Psmb8 (Proteasome subunit beta type-8), Rattus norvegicus [P28064]

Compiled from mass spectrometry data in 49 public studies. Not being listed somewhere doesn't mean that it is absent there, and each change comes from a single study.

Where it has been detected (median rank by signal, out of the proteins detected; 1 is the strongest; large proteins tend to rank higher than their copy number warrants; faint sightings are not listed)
cultured neuronal cells: #460 of 6300 (1 study)
NR8383 cells: #520 of 3700 (2 studies, 370 to 680)
NR8383 macrophages: #350 of 1300 (1 study)
PC12 cells: #650 of 3600 (3 studies, 410 to 1400)
cerebral cortex: #1100 of 3900 (1 study)
liver: #1100 of 3300 (12 studies, middle half 680 to 1400)
C6 cells: #670 of 1300 (1 study)
lung: #1500 of 5100 (3 studies, 760 to 2100)
primary hepatocytes: #1000 of 2200 (1 study)
spleen: #1300 of 2600 (1 study)
astrocytes: #1600 of 3700 (1 study)
glomerulus: #2200 of 6200 (1 study)
submandibular gland: #2000 of 4700 (1 study)
kidney tubules: #2500 of 5900 (1 study)
R28 cells: #2100 of 4200 (1 study)
ovary: #1700 of 2400 (1 study)
hippocampus: #3100 of 8000 (3 studies, 2800 to 5200)
INS-1E cells: #2900 of 6300 (2 studies, 1000 to 4800)
heart left ventricle: #2300 of 3900 (1 study)
heart: #2700 of 5500 (2 studies, 2000 to 3500)
atrial cardiomyocytes: #2600 of 4400 (1 study)
cardiomyocytes: #2900 of 5500 (1 study)
heart primordium: #3500 of 7200 (1 study)
neurointermediate lobe of pituitary: #3600 of 7400 (2 studies, 3200 to 4000)
primitive heart tube: #3700 of 7100 (1 study)
frontal cortex: #3600 of 6700 (1 study)
trigeminal ganglion: #3100 of 4800 (1 study)
kidney: #4000 of 7600 (2 studies)
left atrium: #3800 of 5600 (1 study)
right atrium: #3900 of 5700 (1 study)
spinal cord: #4300 of 6700 (2 studies, 4200 to 4400)

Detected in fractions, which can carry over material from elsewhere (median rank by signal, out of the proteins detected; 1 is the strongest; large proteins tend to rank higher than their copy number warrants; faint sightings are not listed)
liver, microsomes: #380 of 5400 (1 study)
cultured neuronal cells, culture medium: #340 of 2900 (1 study)
PC12 cells, culture medium: #340 of 1900 (1 study)

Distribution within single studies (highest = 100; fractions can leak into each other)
lung 100, skeletal muscle 45, testis 30, kidney 27
tumor cell spheroids 100, angiotumoroids 82, microvascular fragment spheroids 47
fractions of INS-1E cells: cytoplasm 100, whole 35, membranes 8, nucleus 3

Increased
angiotumoroid (tumor cells plus microvascular fragments) vs microvascular fragment spheroid, in angiotumoroids of primary rat breast tumor cells co-cultured with adipose-derived microvascular fragments in low-attachment culture vs spheroids of rat adipose-derived microvascular fragments grown in low-attachment culture: 1.7× (n=4)
NHE6 knockout vs wild type, in hippocampus of young (1.5-month-old) male rats: 1.5× (n=7)
NHE6 knockout vs wild type, in hippocampus of 8.5-month-old male rats: 1.9× (n=7)
cryoapplication spinal cord injury site vs intact (15 h), in spinal cord of adult Sprague-Dawley rats: 2.3× (n=2)

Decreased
3 days of differentiation vs undifferentiated myoblasts, in membrane-enriched fraction of rat L6 myoblast cell line differentiated into myotubes: 1.4× (n=3)

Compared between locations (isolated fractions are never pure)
cytoplasm vs total lysate, in Rattus norvegicus INS-1E cells: 2× higher (n=3)
membrane fraction vs total lysate, in Rattus norvegicus INS-1E cells: 5.4× lower (n=3)
nucleus vs total lysate, in Rattus norvegicus INS-1E cells: 11× lower (n=3)
kidney vs lung, in Rattus norvegicus: 3.4× lower (n=8, technical repeats)
lung vs kidney, in Rattus norvegicus: 3.4× higher (n=4)
testis vs liver, both fresh frozen, in Rattus norvegicus: 3.9× lower (n=4)